Il36rn (Interleukin-36 receptor antagonist protein), Mus musculus

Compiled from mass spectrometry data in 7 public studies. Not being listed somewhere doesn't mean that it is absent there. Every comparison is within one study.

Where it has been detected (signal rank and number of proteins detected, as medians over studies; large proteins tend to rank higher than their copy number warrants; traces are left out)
  paw skin — no. 1300 of 6900 (2 studies)
  saliva — no. 1900 of 2700 (1 study)
  back skin — no. 2400 of 3600 (1 study)
  skin — no. 3000 of 5500 (2 studies, 1700 to 4300)

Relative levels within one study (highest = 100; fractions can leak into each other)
  paw skin 100

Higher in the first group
  imiquimod with vehicle gel vs vehicle gel only [back skin of adult mice]: 3.8x (n=6)